== Oryctolagus cuniculus CCT4, T-complex protein 1 subunit delta [G1U9U0] ==

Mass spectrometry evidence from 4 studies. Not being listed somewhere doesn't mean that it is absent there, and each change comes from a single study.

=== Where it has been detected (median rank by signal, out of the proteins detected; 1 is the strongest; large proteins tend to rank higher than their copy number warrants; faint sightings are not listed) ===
• seminal plasma  rank 61 of 460 (1 study)
• heart left ventricle  rank 360 of 4300 (1 study)
• liver (Oryctolagus cuniculus with Rabbit haemorrhagic disease virus)  rank 290 of 1200 (1 study)
• liver  rank 300 of 1100 (1 study)

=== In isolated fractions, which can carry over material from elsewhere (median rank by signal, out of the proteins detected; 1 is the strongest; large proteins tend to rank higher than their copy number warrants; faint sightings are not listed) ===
• brain, extracellular vesicles  rank 94 of 1600 (1 study)